St3gal5 – Lactosylceramide alpha-2,3-sialyltransferase in Mus musculus

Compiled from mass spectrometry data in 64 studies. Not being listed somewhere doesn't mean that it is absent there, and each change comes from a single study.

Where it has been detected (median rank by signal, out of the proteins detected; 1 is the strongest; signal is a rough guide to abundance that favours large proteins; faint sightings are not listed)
podocytes | #1800 of 7400 (1 study)
muscle stem cells | #2100 of 6900 (1 study)
ovary | #2800 of 7900 (1 study)
J774A.1 cells | #2600 of 5900 (1 study)
hepatocytes | #3000 of 7100 (2 studies, 1900 to 4100)
microglia | #3000 of 6300 (1 study)
bone marrow neutrophils | #2500 of 4200 (1 study)
peritoneal macrophages | #3300 of 6800 (1 study)
cardiomyocytes | #3200 of 5800 (2 studies, 2900 to 3400)
primary neurons | #4000 of 9200 (1 study)
liver-recruited macrophages | #2900 of 4600 (1 study)
soleus muscle | #3000 of 4800 (1 study)
immortalized macrophages | #3100 of 4900 (1 study)
liver | #3500 of 6000 (25 studies, middle half 3100 to 4100)
testis | #4400 of 8400 (3 studies, 2500 to 5800)
bone marrow-derived macrophages | #4200 of 6400 (2 studies, 4100 to 4200)
cortex | #4400 of 6700 (1 study)
BV-2 cells | #5200 of 8100 (1 study)
lung fibroblasts | #4900 of 7100 (1 study)
brain | #6000 of 9400 (3 studies, 5300 to 6400)
thalamus | #5900 of 8800 (1 study)
striatum | #6000 of 8800 (1 study)

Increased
trametinib plus nintedanib (3 days) vs untreated — secreted proteins in concentrated culture supernatant of mouse 9091 pancreatic cancer cells — 1.9x (n=3)
trametinib plus nintedanib (7 days) vs untreated — secreted proteins in concentrated culture supernatant of mouse 9091 pancreatic cancer cells — 1.9x (n=3)
GATA-2 -77 enhancer mutant vs wild type — FACS-sorted blood progenitor cells from mice — 2.1x (n=3)
Compound 27 Elovl1 inhibitor (7 days) vs vehicle — membrane fraction of bone marrow cells from INR leukemic mice co-cultured with bone marrow endothelial cells — 3.2x (n=3)
Slc6a6 (TauT) knockout vs wild type — Lin-negative leukemia stem cells sorted from spleens of leukemic mice — 3x (n=5)
CCl4 vs olive oil control — liver of male C57BL/6 mice — 1.4x (n=3)
lanifibranor (30 mg/kg, 21 days) vs vehicle — liver of female Lal-/- (lysosomal acid lipase-deficient) mice — 2x (n=4)
C26 tumour-bearing cachexia vs PBS control, both vehicle-treated — liver of adult male CD2F1 mice — 1.9x (n=4)
Neisseria OMVs (50 µg/mL, 24 h) vs PBS — mouse macrophages in culture — 2.1x (n=3)

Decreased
Mycobacterium tuberculosis infection (MOI 5, 24 h) vs uninfected — J774.2 mouse macrophage cells — 1.8x (n=3)
CGI-58 ASO vs control ASO, both on CDAHFD — liver of mice fed a choline-deficient, L-amino acid-defined, high-fat diet — 1.6x (n=6)
NPLC0393 vs no NPLC0393, both with CCl4 — liver of male C57BL/6 mice — 1.4x (n=3)
hepatocyte Tsc1 knockout vs wild type — livers of adult female mice after 24 h fasting — 1.3x (n=4)
hepatocyte Tsc1 knockout with RagA GTP vs wild type — livers of adult female mice after 24 h fasting — 2.3x (n=4)
advanced NASH (fibrotic) vs normal — liver of mice — 1.9x (n=8)
Ndufs4 knockout vs non-targeting control — allograft tumors of mouse melanoma cells grown in C57BL/6 mice — 1.3x (n=4)
4F mini-oocytes (day 21) vs in vivo fully grown oocytes — oocyte-like cells (mini-oocytes) induced in culture from mouse embryonic stem cells vs fully grown oocytes collected from ovaries of mice — 3.8x (n=3)
8F mini-oocytes (day 21) vs in vivo fully grown oocytes — oocyte-like cells (mini-oocytes) induced in culture from mouse embryonic stem cells vs fully grown oocytes collected from ovaries of mice — 2.6x (n=3)
4 weeks vs 1 week of age — spleen of C57BL/6J mice — 2.2x (n=10)

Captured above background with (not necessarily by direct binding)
APEX2-CDK3 proximity labeling vs control AAV — biotin-phenol proximity-labeled streptavidin pull-downs from AAV-infected primary mouse cortical neurons — quantified only in APEX2-CDK3 (n=3)
LysoTag (L+) lysosome IP vs control (L-) IP — lysosome immunoprecipitates from liver of adult mice — 72x (n=3)